## Saccharomyces cerevisiae BRR6, Nucleus export protein BRR6

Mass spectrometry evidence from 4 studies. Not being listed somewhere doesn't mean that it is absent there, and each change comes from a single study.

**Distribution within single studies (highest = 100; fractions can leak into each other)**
- fractions of cultured cells: ER membranes, Rtn1 immunoisolation 100, carbonate-washed membranes 18, crude membranes 6, whole 5

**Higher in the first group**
- whole cells of Saccharomyces cerevisiae strain BY4741; oleate vs glucose as carbon source: 2.2x (n=4)
- mitochondria isolated from Saccharomyces cerevisiae YPH499 cells; 37 °C vs 23 °C in wild type: 1.5x (n=4)

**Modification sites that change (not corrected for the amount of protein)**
- S7 phosphorylation (P53062): Saccharomyces cerevisiae wild-type cells grown in synthetic dextrose complete medium; nitrogen starvation vs exponential growth, wild type: 5.2x higher (n=6)